MBA1 – Inner membrane mitoribosome receptor MBA1, mitochondrial, Saccharomyces cerevisiae

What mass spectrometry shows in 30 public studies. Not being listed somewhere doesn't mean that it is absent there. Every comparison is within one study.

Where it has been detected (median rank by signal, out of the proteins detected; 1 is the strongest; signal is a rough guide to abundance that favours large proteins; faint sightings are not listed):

  cultured cells  rank 1800 of 3700 (20 studies, middle half 1500 to 2100)
  meiotic cells  rank 1500 of 2600 (1 study)

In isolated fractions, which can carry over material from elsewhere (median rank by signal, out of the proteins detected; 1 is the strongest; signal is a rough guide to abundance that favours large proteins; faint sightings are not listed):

  cultured cells, mitochondria  rank 280 of 2000 (6 studies, 230 to 1000)

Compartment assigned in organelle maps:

  mitochondrion  yeast cells

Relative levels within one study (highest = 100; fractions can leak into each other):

  fractions of cultured cells: ER membranes, Rtn1 immunoisolation 100, carbonate-washed membranes 95, crude membranes 45, whole 29
  fractions of cultured cells: 3,000 g pellet 100, 1,000 g pellet 91, 6,000 g pellet 41

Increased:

  ethanol vs glucose as carbon source, wild type, in Saccharomyces cerevisiae cells: 5.2× (n=4)
  oleate vs glucose as carbon source, in whole cells of Saccharomyces cerevisiae strain BY4741: 3.7× (n=4)

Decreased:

  2 h recovery vs YPE growth, wild type, in Saccharomyces cerevisiae cells: 1.5× (n=3)

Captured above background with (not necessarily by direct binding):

  His-Hsc82 pull-down vs untagged strain pull-down, in cobalt-affinity pull-downs from UV-irradiated Saccharomyces cerevisiae W303 cells: quantified only in His-Hsc82 WT (n=3)